## Clostridioides difficile pflA – Pyruvate formate-lyase-activating enzyme

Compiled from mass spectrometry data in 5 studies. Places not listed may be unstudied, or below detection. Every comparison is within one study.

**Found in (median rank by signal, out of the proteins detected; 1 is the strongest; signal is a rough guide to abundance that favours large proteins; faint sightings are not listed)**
• cultured cells  #680 of 1600 (3 studies, 490 to 1200)
• spores  #670 of 1100 (1 study)

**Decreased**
• spores vs vegetative cells [spores of Clostridioides difficile 630 vs vegetative cells of Clostridioides difficile 630 grown in culture]: 1.5x (n=3)